Arabidopsis thaliana PFD4 (Prefoldin subunit 4) [Q9M4B5]

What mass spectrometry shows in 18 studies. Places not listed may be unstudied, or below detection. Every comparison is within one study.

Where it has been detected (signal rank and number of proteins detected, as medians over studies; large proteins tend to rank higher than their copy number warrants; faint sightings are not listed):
• mature pollen	no. 1000 of 3700 (1 study)
• root	no. 2300 of 7100 (4 studies, 1800 to 4100)
• whole plant	no. 2700 of 7700 (2 studies, 2300 to 3200)
• leaf	no. 2100 of 3300 (2 studies, 2000 to 2200)
• seedling	no. 2800 of 5400 (9 studies, middle half 1600 to 3400)
• shoot	no. 3500 of 5200 (2 studies, 2900 to 4100)

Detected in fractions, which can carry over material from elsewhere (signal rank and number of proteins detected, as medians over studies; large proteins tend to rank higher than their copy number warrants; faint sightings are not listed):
• cell suspension culture, soluble fraction	no. 900 of 6000 (1 study)

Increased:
• nitrogen starvation vs control with nitrogen, in atg7 knockout — Arabidopsis thaliana plants — 1.5x (n=4)
• carbon starvation vs control with carbon, in atg8 nine-gene mutant — Arabidopsis thaliana plants — 1.6x (n=4)